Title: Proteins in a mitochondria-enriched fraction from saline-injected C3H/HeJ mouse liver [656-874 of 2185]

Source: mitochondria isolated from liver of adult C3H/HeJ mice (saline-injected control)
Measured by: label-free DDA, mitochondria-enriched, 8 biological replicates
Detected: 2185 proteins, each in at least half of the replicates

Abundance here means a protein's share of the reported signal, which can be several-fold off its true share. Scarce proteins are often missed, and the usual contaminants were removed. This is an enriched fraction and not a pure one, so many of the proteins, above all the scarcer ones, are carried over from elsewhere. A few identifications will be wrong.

Rank	Gene	Amount (ppm)	Annotated in
656	Tfam	110	mitochondrion and nucleus
657	Cryzl2	110	
658	Pyroxd2	110	mitochondrion
659	Alcam	110	cell membrane and cell projection
660	Ssr3	100	endoplasmic reticulum
661	Gns	100	lysosome
662	Chchd2	100	nucleus and mitochondrion
663	Gnb2	100	cytoplasm and perinuclear region
664	Nfs1	100	mitochondrion
665	Nat8f2	100	membrane
666	Syncrip	100	nucleus and nucleoplasm
667	Sacm1l	100	endoplasmic reticulum and Golgi
668	Mocs1	100	
669	Slco1b2	100	cell membrane
670	Txn	100	nucleus and cytoplasm
671	Cox7a2l	100	
672	Rbp4	100	secreted
673	Lamp1	100	lysosome and endosome membrane
674	Cyp51a1	100	endoplasmic reticulum and microsome membrane
675	Abcb11	100	apical cell membrane and recycling endosome membrane
676	Htatip2	100	cytoplasm
677	Man2a1	100	Golgi
678	Cml1	100	
679	Tmem205	100	membrane
680	Pa2g4	99	cytoplasm and nucleus
681	Asl	99	
682	Haao	99	cytoplasm and cytosol
683	Crat	98	endoplasmic reticulum and peroxisome
684	Abcd1	98	peroxisome and mitochondrion
685	Fads2	98	endoplasmic reticulum
686	Acnat1	98	peroxisome
687	Ndufb11	97	mitochondrion
688	Apmap	97	membrane
689	Plxnb2	97	cell membrane
690	Ddt	97	cytoplasm
691	Gstm1	97	cytoplasm
692	Tmed9	96	endoplasmic reticulum and Golgi
693	Srprb	96	endoplasmic reticulum
694	Adk	96	nucleus and cytoplasm
695	Pex3	96	peroxisome
696	Enpep	95	cell membrane
697	Rpl15	95	cytoplasm
698	Ccs	93	cytoplasm
699	Ctsc	92	lysosome
700	Akr1a1	92	cytoplasm and cytosol
701	Rab2a	91	endoplasmic reticulum and melanosome
702	D2hgdh	91	mitochondrion
703	Hsd17b6	91	microsome membrane and early endosome membrane
704	Iyd	91	cell membrane and cytoplasmic vesicle membrane
705	Rmdn3	90	mitochondrion and cytoplasm
706	Stt3a	89	endoplasmic reticulum
707	Ndufb1	89	mitochondrion
708	Dhcr7	88	endoplasmic reticulum
709	Mesd	88	endoplasmic reticulum
710	Slc38a3	87	cell membrane and basolateral cell membrane
711	Rab7a	87	cytoplasmic vesicle and phagosome membrane
712	Cmbl	87	cytoplasm and cytosol
713	H4c1	87	nucleus and chromosome
714	Gsr	86	mitochondrion and cytoplasm
715	Arl8b	86	late endosome membrane and lysosome
716	Spryd4	86	
717	Cobll1	85	
718	Scpep1	85	secreted
719	Acss3	85	mitochondrion
720	Slc26a1	84	cell membrane and basolateral cell membrane
721	Acat2	83	cytoplasm and cytosol
722	Stbd1	83	preautophagosomal structure membrane and endoplasmic reticulum
723	Nit1	83	mitochondrion and cytoplasm
724	Abhd11	83	mitochondrion
725	Spcs2	82	endoplasmic reticulum
726	Ftl1	82	cytoplasm and cytoplasmic vesicle
727	Mia2	81	endoplasmic reticulum
728	Atad1	81	mitochondrion and peroxisome
729	Ca5a	81	mitochondrion
730	Cyp2a5	81	endoplasmic reticulum and microsome membrane
731	Ica	81	
732	Arpc2	81	cytoplasm and cytoskeleton
733	Vapa	81	endoplasmic reticulum and cell membrane
734	Dnaja1	80	membrane and cytoplasm
735	Synj2bp	80	mitochondrion and cytoplasm
736	Glod4	80	mitochondrion
737	Acp6	80	mitochondrion
738	Acot3	80	peroxisome
739	Tpi1	79	cytoplasm
740	Ndufc2	79	mitochondrion
741	Acsm3	79	mitochondrion
742	Hsp90ab1	78	cytoplasm and melanosome
743	Timm50	78	mitochondrion
744	Gpd1l	78	cytoplasm
745	Ahsg	77	secreted
746	H2-K1	76	membrane
747	Gcsh	76	mitochondrion
748	Tsfm	76	mitochondrion
749	Ctsf	76	lysosome
750	Pah	75	
751	Dnajc11	74	mitochondrion
752	Preb	74	endoplasmic reticulum and nucleus
753	Irgm1	74	Golgi and cell membrane
754	Park7	73	cell membrane and cytoplasm
755	Ccdc51	73	mitochondrion
756	Cnpy3	73	endoplasmic reticulum
757	Sirt5	73	mitochondrion and cytoplasm
758	Hdhd5	73	
759	Pls3	73	cytoplasm
760	Hpx	72	secreted
761	Tkfc	72	
762	Lgmn	72	lysosome
763	Colgalt1	72	endoplasmic reticulum
764	Hgd	71	
765	Lman2	71	Golgi
766	Lss	71	endoplasmic reticulum
767	Tysnd1	71	peroxisome
768	Ctnnb1	71	cytoplasm and nucleus
769	Ptges2	71	Golgi and nucleus
770	Ggcx	71	endoplasmic reticulum
771	Rps27	70	cytoplasm and nucleus
772	Ppox	70	mitochondrion
773	Gpam	70	mitochondrion
774	Mettl26	70	
775	Fam162a	70	mitochondrion
776	Mlec	70	endoplasmic reticulum
777	Sdf2l1	70	endoplasmic reticulum
778	Pigr	69	cell membrane and secreted
779	Lrpap1	69	rough endoplasmic reticulum lumen and endoplasmic reticulum
780	Actn1	69	cytoplasm and cytoskeleton
781	Nsdhl	69	endoplasmic reticulum and lipid droplet
782	Sult1a1	68	cytoplasm
783	Eif5a	68	cytoplasm and nucleus
784	Bcap31	68	endoplasmic reticulum
785	Dpp7	67	lysosome and cytoplasmic vesicle
786	Emc8	67	endoplasmic reticulum
787	Sec61a1	67	endoplasmic reticulum
788	Cfh	67	secreted
789	Plbd2	66	lysosome
790	Capzb	66	cytoplasm and cytoskeleton
791	Ndufs8	66	mitochondrion
792	Pfn1	66	cytoplasm and cytoskeleton
793	Actr3	66	cytoplasm and cytoskeleton
794	Asah1	66	lysosome and secreted
795	Erlin2	66	endoplasmic reticulum
796	C8g	65	secreted and target cell membrane
797	Dglucy	65	mitochondrion
798	Mrrf	65	mitochondrion
799	Mcat	65	mitochondrion
800	Emc2	65	endoplasmic reticulum
801	Mvp	64	cytoplasm and nucleus
802	Scarb1	64	cell membrane and membrane
803	Mthfd1	64	cytoplasm
804	Gnb1	63	
805	Uqcrh	63	mitochondrion
806	Lsr	63	cell membrane and cell junction
807	Pnpt1	63	cytoplasm and mitochondrion
808	Gm2a	63	lysosome
809	Tns2	63	cell junction and focal adhesion
810	Ddx1	62	nucleus and cytoplasm
811	Lgals3bp	62	secreted and extracellular space
812	Coa7	62	mitochondrion
813	Cers2	62	endoplasmic reticulum
814	Serpina1a	61	secreted
815	Tmed4	61	endoplasmic reticulum
816	Hexb	61	lysosome and cytoplasmic vesicle
817	Cttn	61	cytoplasm and cytoskeleton
818	Acox3	61	peroxisome
819	P01878	60	
820	Sptbn1	60	cytoplasm and cytoskeleton
821	Azgp1	60	secreted
822	Pon2	60	membrane
823	Rdh16	60	endoplasmic reticulum and microsome membrane
824	Serpinf2	60	secreted
825	Adh5	60	cytoplasm
826	Atp6v1a	60	cytoplasm and cytosol
827	Sel1l	59	endoplasmic reticulum
828	Tmem30a	59	membrane and cell membrane
829	Sgpl1	59	endoplasmic reticulum
830	Reep6	59	endoplasmic reticulum and cytoplasmic vesicle
831	Cd36	58	cell membrane and apical cell membrane
832	Vtn	58	secreted and extracellular space
833	Ces1c	58	endoplasmic reticulum
834	Rab18	58	endoplasmic reticulum and Golgi
835	Slco1a1	58	basolateral cell membrane
836	Steap4	58	cell membrane and Golgi
837	Galns	58	lysosome
838	Ap2m1	57	cell membrane and membrane
839	Hsd17b11	57	endoplasmic reticulum and lipid droplet
840	Ywhaz	57	cytoplasm and melanosome
841	Hsd3b7	56	endoplasmic reticulum
842	Arpc5	56	cytoplasm and cytoskeleton
843	Q8VE95	56	
844	Anxa4	56	zymogen granule membrane
845	Slirp	56	mitochondrion and nucleus
846	Samm50	56	mitochondrion and cytoplasm
847	Mmaa	56	mitochondrion and cytoplasm
848	Gfm2	55	mitochondrion
849	C5	55	secreted and target cell membrane
850	Atl3	55	endoplasmic reticulum
851	Sord	55	mitochondrion and cell projection
852	Mrps23	55	mitochondrion
853	Ap2b1	55	cell membrane and membrane
854	C8a	54	secreted and target cell membrane
855	Emc1	54	endoplasmic reticulum
856	Wdr1	54	cytoplasm and cytoskeleton
857	Stoml2	54	cell membrane and mitochondrion
858	Dlg1	54	cell membrane and basolateral cell membrane
859	Tubb4b	54	cytoplasm and cytoskeleton
860	Coq3	53	mitochondrion
861	Mcee	53	mitochondrion
862	Trim14	53	mitochondrion and cytoplasmic vesicle
863	Pla2g12b	53	secreted
864	Iscu	53	mitochondrion
865	Ptrh2	53	mitochondrion
866	Ighm	53	secreted and cell membrane
867	Emc7	53	endoplasmic reticulum
868	Ap2a2	52	cell membrane and membrane
869	Ndufa3	52	mitochondrion
870	Clpb	52	mitochondrion
871	Pam16	52	mitochondrion
872	Dhrs7b	52	endoplasmic reticulum
873	Selenof	52	endoplasmic reticulum
874	Mpc1	51	mitochondrion